Protein content of sucrose gradient fraction 9 from Escherichia coli K-12 membranes (rows 1–255 of 1535)

Membrane vesicles from Escherichia coli K-12 MG1655 grown to mid-exponential phase in LB at 37 °C were separated on a sucrose density gradient. The gradient was collected from the top in 1 ml steps, so higher-numbered fractions are denser. Outer membrane vesicles are denser than inner membrane vesicles and settle lower in the gradient.

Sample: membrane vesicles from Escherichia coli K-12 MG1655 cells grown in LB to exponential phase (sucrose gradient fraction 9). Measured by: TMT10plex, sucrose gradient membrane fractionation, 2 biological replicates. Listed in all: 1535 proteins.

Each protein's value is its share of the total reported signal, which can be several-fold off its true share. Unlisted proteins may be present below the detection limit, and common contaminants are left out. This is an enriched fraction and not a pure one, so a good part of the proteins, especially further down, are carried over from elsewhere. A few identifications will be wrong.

| gene | protein name | share (%) |
| --- | --- | --- |
| lpp | Major outer membrane lipoprotein Lpp | 3.5 |
| ompA | Outer membrane protein A | 2.6 |
| ompC | Outer membrane porin C | 1.6 |
| bamA | Outer membrane protein assembly factor BamA | 1.5 |
| ompF | Outer membrane porin F | 1.5 |
| ompT | Protease 7 | 1.2 |
| tufA | Elongation factor Tu 1 | 1 |
| fhuA | Ferrichrome outer membrane transporter/phage receptor | 0.81 |
| lptD | LPS-assembly protein LptD | 0.75 |
| tolC | Outer membrane protein TolC | 0.69 |
| ompX | Outer membrane protein X | 0.67 |
| fecA | Fe(3+) dicitrate transport protein FecA | 0.67 |
| pal | Peptidoglycan-associated lipoprotein | 0.61 |
| tnaA | Tryptophanase | 0.53 |
| btuB | Vitamin B12 transporter BtuB | 0.53 |
| rpoB | DNA-directed RNA polymerase subunit beta | 0.52 |
| glyS | Glycine--tRNA ligase beta subunit | 0.5 |
| bamB | Outer membrane protein assembly factor BamB | 0.5 |
| rpsA | Small ribosomal subunit protein bS1 | 0.47 |
| rpsB | Small ribosomal subunit protein uS2 | 0.46 |
| clpB | Chaperone protein ClpB | 0.44 |
| rpoC | DNA-directed RNA polymerase subunit beta' | 0.41 |
| bamC | Outer membrane protein assembly factor BamC | 0.4 |
| mukB | Chromosome partition protein MukB | 0.37 |
| dps | DNA protection during starvation protein | 0.37 |
| tsx | Nucleoside-specific channel-forming protein Tsx | 0.35 |
| bamD | Outer membrane protein assembly factor BamD | 0.34 |
| kbp | Potassium binding protein Kbp | 0.34 |
| slyB | Outer membrane lipoprotein SlyB | 0.34 |
| fadL | Long-chain fatty acid transport protein | 0.34 |
| rpsC | Small ribosomal subunit protein uS3 | 0.34 |
| rplE | Large ribosomal subunit protein uL5 | 0.34 |
| rapA | RNA polymerase-associated protein RapA | 0.33 |
| lpoA | Penicillin-binding protein activator LpoA | 0.32 |
| dolP | Outer membrane lipoprotein DolP | 0.32 |
| adhE | Bifunctional aldehyde-alcohol dehydrogenase AdhE | 0.32 |
| lptE | LPS-assembly lipoprotein LptE | 0.31 |
| infB | Translation initiation factor IF-2 | 0.31 |
| lamB | Maltoporin | 0.31 |
| gyrB | DNA gyrase subunit B | 0.3 |
| rplA | Large ribosomal subunit protein uL1 | 0.3 |
| ydcL | Uncharacterized lipoprotein YdcL | 0.3 |
| pqqU | Pyrroloquinoline quinone transporter | 0.29 |
| fusA | Elongation factor G | 0.28 |
| aceA | Isocitrate lyase | 0.27 |
| pyrG | CTP synthase | 0.27 |
| rpsD | Small ribosomal subunit protein uS4 | 0.27 |
| purA | Adenylosuccinate synthetase | 0.26 |
| rplM | Large ribosomal subunit protein uL13 | 0.26 |
| yajG | Uncharacterized lipoprotein YajG | 0.26 |
| ybhC | Putative acyl-CoA thioester hydrolase YbhC | 0.26 |
| acrB | Multidrug efflux pump subunit AcrB | 0.26 |
| lolB | Outer-membrane lipoprotein LolB | 0.25 |
| rpmC | Large ribosomal subunit protein uL29 | 0.25 |
| accC | Biotin carboxylase | 0.25 |
| tig | Trigger factor | 0.25 |
| nrdA | Ribonucleoside-diphosphate reductase 1 subunit alpha | 0.25 |
| rne | Ribonuclease E | 0.25 |
| osmE | Osmotically-inducible putative lipoprotein OsmE | 0.25 |
| htpG | Chaperone protein HtpG | 0.24 |
| purB | Adenylosuccinate lyase | 0.24 |
| lepA | Elongation factor 4 | 0.24 |
| gatZ | D-tagatose-1,6-bisphosphate aldolase subunit GatZ | 0.24 |
| rpsJ | Small ribosomal subunit protein uS10 | 0.24 |
| lon | Lon protease | 0.23 |
| der | GTPase Der | 0.23 |
| tamA | Translocation and assembly module subunit TamA | 0.23 |
| secA | Protein translocase subunit SecA | 0.23 |
| clpA | ATP-dependent Clp protease ATP-binding subunit ClpA | 0.23 |
| ettA | Energy-dependent translational throttle protein EttA | 0.22 |
| sdaB | L-serine dehydratase 2 | 0.22 |
| clpX | ATP-dependent Clp protease ATP-binding subunit ClpX | 0.22 |
| rho | Transcription termination factor Rho | 0.22 |
| acrA | Multidrug efflux pump subunit AcrA | 0.21 |
| ptsI | Phosphoenolpyruvate-protein phosphotransferase | 0.21 |
| borD | Prophage lipoprotein Bor homolog | 0.21 |
| fiu | Catecholate siderophore receptor Fiu | 0.21 |
| glpK | Glycerol kinase | 0.2 |
| pflB | Formate acetyltransferase 1 | 0.2 |
| ftsZ | Cell division protein FtsZ | 0.2 |
| ftsY | Signal recognition particle receptor FtsY | 0.2 |
| glpD | Aerobic glycerol-3-phosphate dehydrogenase | 0.2 |
| speA | Biosynthetic arginine decarboxylase | 0.19 |
| pta | Phosphate acetyltransferase | 0.19 |
| ffh | Signal recognition particle protein | 0.19 |
| mglA | Galactose/methyl galactoside import ATP-binding protein MglA | 0.19 |
| alaS | Alanine--tRNA ligase | 0.19 |
| deaD | ATP-dependent RNA helicase DeaD | 0.19 |
| acnB | Aconitate hydratase B | 0.19 |
| rpsG | Small ribosomal subunit protein uS7 | 0.19 |
| rplC | Large ribosomal subunit protein uL3 | 0.19 |
| pnp | Polyribonucleotide nucleotidyltransferase | 0.19 |
| rpoD | RNA polymerase sigma factor RpoD | 0.18 |
| rpsE | Small ribosomal subunit protein uS5 | 0.18 |
| tamB | Translocation and assembly module subunit TamB | 0.18 |
| TYPA | GTP-binding protein TypA/BipA | 0.18 |
| prc | Tail-specific protease | 0.18 |
| rplD | Large ribosomal subunit protein uL4 | 0.18 |
| mreB | Cell shape-determining protein MreB | 0.18 |
| nfrA | Bacteriophage adsorption protein A | 0.17 |
| mfd | Transcription-repair-coupling factor | 0.17 |
| rplT | Large ribosomal subunit protein bL20 | 0.17 |
| mlaA | Intermembrane phospholipid transport system lipoprotein MlaA | 0.17 |
| nanC | N-acetylneuraminic acid outer membrane channel protein NanC | 0.17 |
| mipA | MltA-interacting protein | 0.17 |
| rplO | Large ribosomal subunit protein uL15 | 0.17 |
| rplJ | Large ribosomal subunit protein uL10 | 0.17 |
| dnaK | Chaperone protein DnaK | 0.17 |
| yfhM | Alpha-2-macroglobulin | 0.17 |
| rplB | Large ribosomal subunit protein uL2 | 0.17 |
| eno | Enolase | 0.17 |
| mrcA | Penicillin-binding protein 1A | 0.16 |
| minD | Septum site-determining protein MinD | 0.16 |
| uup | ATP-binding protein Uup | 0.16 |
| mrcB | Penicillin-binding protein 1B | 0.16 |
| thrA | Bifunctional aspartokinase/homoserine dehydrogenase 1 | 0.16 |
| rhlB | ATP-dependent RNA helicase RhlB | 0.16 |
| cydA | Cytochrome bd-I ubiquinol oxidase subunit 1 | 0.16 |
| yaiW | Uncharacterized protein YaiW | 0.16 |
| dacA | D-alanyl-D-alanine carboxypeptidase DacA | 0.16 |
| metK | S-adenosylmethionine synthase | 0.16 |
| hldE | Bifunctional protein HldE | 0.16 |
| crp | DNA-binding transcriptional dual regulator CRP | 0.16 |
| mltA | Membrane-bound lytic murein transglycosylase A | 0.16 |
| rpmB | Large ribosomal subunit protein bL28 | 0.15 |
| rplV | Large ribosomal subunit protein uL22 | 0.15 |
| nirB | Nitrite reductase (NADH) large subunit | 0.15 |
| putA | Bifunctional protein PutA | 0.15 |
| cirA | Colicin I receptor | 0.15 |
| rplI | Large ribosomal subunit protein bL9 | 0.14 |
| recA | Protein RecA | 0.14 |
| fruK | 1-phosphofructokinase | 0.14 |
| tdcB | L-threonine dehydratase catabolic TdcB | 0.14 |
| rplF | Large ribosomal subunit protein uL6 | 0.14 |
| ybiT | Probable ATP-binding protein YbiT | 0.14 |
| glpA | Anaerobic glycerol-3-phosphate dehydrogenase subunit A | 0.14 |
| rpsH | Small ribosomal subunit protein uS8 | 0.13 |
| yhgF | Protein YhgF | 0.13 |
| skp | Chaperone protein Skp | 0.13 |
| oppF | Oligopeptide transport ATP-binding protein OppF | 0.13 |
| proB | Glutamate 5-kinase | 0.13 |
| gcd | Quinoprotein glucose dehydrogenase | 0.13 |
| hslU | ATP-dependent protease ATPase subunit HslU | 0.13 |
| degP | Periplasmic serine endoprotease DegP | 0.13 |
| mltC | Membrane-bound lytic murein transglycosylase C | 0.13 |
| rcsB | Transcriptional regulatory protein RcsB | 0.13 |
| tmaR | Pole-localizer protein TmaR | 0.13 |
| parE | DNA topoisomerase 4 subunit B | 0.13 |
| zwf | Glucose-6-phosphate 1-dehydrogenase | 0.13 |
| nusG | Transcription termination/antitermination protein NusG | 0.13 |
| yedD | Uncharacterized lipoprotein YedD | 0.13 |
| ydgH | Protein YdgH | 0.13 |
| galU | UTP--glucose-1-phosphate uridylyltransferase | 0.13 |
| sthA | Soluble pyridine nucleotide transhydrogenase | 0.13 |
| sdaC | Serine transporter SdaC | 0.13 |
| rpsM | Small ribosomal subunit protein uS13 | 0.13 |
| icd | Isocitrate dehydrogenase [NADP] | 0.13 |
| tsf | Elongation factor Ts | 0.13 |
| rcsF | Outer membrane lipoprotein RcsF | 0.13 |
| rbsA | Ribose import ATP-binding protein RbsA | 0.12 |
| bcsC | Cellulose synthase operon protein C | 0.12 |
| rpsI | Small ribosomal subunit protein uS9 | 0.12 |
| ptsP | Phosphoenolpyruvate-dependent phosphotransferase system | 0.12 |
| thrS | Threonine--tRNA ligase | 0.12 |
| nrdB | Ribonucleoside-diphosphate reductase 1 subunit beta | 0.12 |
| eptC | Phosphoethanolamine transferase EptC | 0.12 |
| flu | Antigen 43 | 0.12 |
| pqiB | Intermembrane transport protein PqiB | 0.12 |
| rplU | Large ribosomal subunit protein bL21 | 0.12 |
| dnaA | Chromosomal replication initiator protein DnaA | 0.11 |
| rplS | Large ribosomal subunit protein bL19 | 0.11 |
| asnS | Asparagine--tRNA ligase | 0.11 |
| gpmI | 2,3-bisphosphoglycerate-independent phosphoglycerate mutase | 0.11 |
| rplK | Large ribosomal subunit protein uL11 | 0.11 |
| proS | Proline--tRNA ligase | 0.11 |
| polA | DNA polymerase I | 0.11 |
| malK | Maltose/maltodextrin import ATP-binding protein MalK | 0.11 |
| ftsK | DNA translocase FtsK | 0.11 |
| pepA | Cytosol aminopeptidase | 0.11 |
| fepA | Ferrienterobactin receptor | 0.11 |
| lysS | Lysine--tRNA ligase | 0.11 |
| rpsO | Small ribosomal subunit protein uS15 | 0.11 |
| iscS | Cysteine desulfurase IscS | 0.11 |
| suhB | Nus factor SuhB | 0.11 |
| oppD | Oligopeptide transport ATP-binding protein OppD | 0.1 |
| metG | Methionine--tRNA ligase | 0.1 |
| nlpE | Lipoprotein NlpE | 0.1 |
| ppsA | Phosphoenolpyruvate synthase | 0.1 |
| yajC | Sec translocon accessory complex subunit YajC | 0.1 |
| nlpD | Murein hydrolase activator NlpD | 0.1 |
| alaA | Glutamate-pyruvate aminotransferase AlaA | 0.1 |
| yeaG | Serine/threonine kinase YeaG | 0.1 |
| srmB | ATP-dependent RNA helicase SrmB | 0.1 |
| glyQ | Glycine--tRNA ligase alpha subunit | 0.1 |
| fabG | 3-oxoacyl-[acyl-carrier-protein] reductase FabG | 0.1 |
| rlpA | Endolytic peptidoglycan transglycosylase RlpA | 0.1 |
| blc | Outer membrane lipoprotein Blc | 0.1 |
| dnaB | Replicative DNA helicase DnaB | 0.1 |
| emtA | Endo-type membrane-bound lytic murein transglycosylase A | 0.1 |
| rplY | Large ribosomal subunit protein bL25 | 0.1 |
| ygeR | Uncharacterized lipoprotein YgeR | 0.1 |
| digH | Glycosyl hydrolase DigH | 0.1 |
| asnA | Aspartate--ammonia ligase | 0.1 |
| loiP | Metalloprotease LoiP | 0.1 |
| gatY | D-tagatose-1,6-bisphosphate aldolase subunit GatY | 0.1 |
| treB | PTS system trehalose-specific EIIBC component | 0.1 |
| yddB | Uncharacterized protein YddB | 0.1 |
| yadG | Uncharacterized ABC transporter ATP-binding protein YadG | 0.099 |
| ackA | Acetate kinase | 0.099 |
| rplN | Large ribosomal subunit protein uL14 | 0.099 |
| pldA | Phospholipase A1 | 0.099 |
| arcB | Aerobic respiration control sensor protein ArcB | 0.098 |
| sdaA | L-serine dehydratase 1 | 0.098 |
| pheT | Phenylalanine--tRNA ligase beta subunit | 0.098 |
| mrdA | Peptidoglycan D,D-transpeptidase MrdA | 0.097 |
| dnaJ | Chaperone protein DnaJ | 0.097 |
| gapA | Glyceraldehyde-3-phosphate dehydrogenase A | 0.097 |
| hisS | Histidine--tRNA ligase | 0.097 |
| metL | Bifunctional aspartokinase/homoserine dehydrogenase 2 | 0.096 |
| seqA | Negative modulator of initiation of replication | 0.096 |
| hrpA | ATP-dependent RNA helicase HrpA | 0.096 |
| gyrA | DNA gyrase subunit A | 0.096 |
| mdtE | Multidrug resistance protein MdtE | 0.095 |
| sppA | Protease 4 | 0.094 |
| slp | Outer membrane protein Slp | 0.094 |
| lpoB | Penicillin-binding protein activator LpoB | 0.093 |
| ispG | 4-hydroxy-3-methylbut-2-en-1-yl diphosphate synthase (flavodoxin) | 0.093 |
| ubiE | Ubiquinone/menaquinone biosynthesis C-methyltransferase UbiE | 0.092 |
| mutS | DNA mismatch repair protein MutS | 0.092 |
| accA | Acetyl-coenzyme A carboxylase carboxyl transferase subunit alpha | 0.091 |
| mdh | Malate dehydrogenase | 0.09 |
| dsdA | D-serine dehydratase | 0.089 |
| malT | HTH-type transcriptional regulator MalT | 0.089 |
| emrA | Multidrug export protein EmrA | 0.089 |
| guaA | GMP synthase [glutamine-hydrolyzing] | 0.089 |
| hslJ | Heat shock protein HslJ | 0.089 |
| fabI | Enoyl-[acyl-carrier-protein] reductase [NADH] FabI | 0.088 |
| ynfB | UPF0482 protein YnfB | 0.088 |
| glmM | Phosphoglucosamine mutase | 0.088 |
| ompR | DNA-binding dual transcriptional regulator OmpR | 0.088 |
| rbfA | 30S ribosome-binding factor | 0.087 |
| rpsT | Small ribosomal subunit protein bS20 | 0.087 |
| rplQ | Large ribosomal subunit protein bL17 | 0.086 |
| rplP | Large ribosomal subunit protein uL16 | 0.086 |
| yhjG | AsmA family protein YhjG | 0.086 |
| galF | UTP--glucose-1-phosphate uridylyltransferase | 0.085 |
| parC | DNA topoisomerase 4 subunit A | 0.085 |
| ydbK | Probable pyruvate-flavodoxin oxidoreductase | 0.085 |
| argG | Argininosuccinate synthase | 0.084 |
| glmS | Glutamine--fructose-6-phosphate aminotransferase [isomerizing] | 0.084 |
| hemL | Glutamate-1-semialdehyde 2,1-aminomutase | 0.084 |
| mnmG | tRNA uridine 5-carboxymethylaminomethyl modification enzyme MnmG | 0.084 |
| mrp | Iron-sulfur cluster carrier protein | 0.083 |
| malP | Maltodextrin phosphorylase | 0.082 |
| mltG | Endolytic murein transglycosylase | 0.082 |

The most abundant proteins here are outer membrane components: the lipoprotein Lpp, the porins OmpA, OmpC and OmpF, the BAM assembly machinery, the LPS transport proteins LptD and LptE, and TonB-dependent receptors such as FhuA, FecA and BtuB. Ribosomal proteins, RNA polymerase subunits and elongation factor Tu also rank high, which suggests that large cytoplasmic complexes carry over with the membrane vesicles.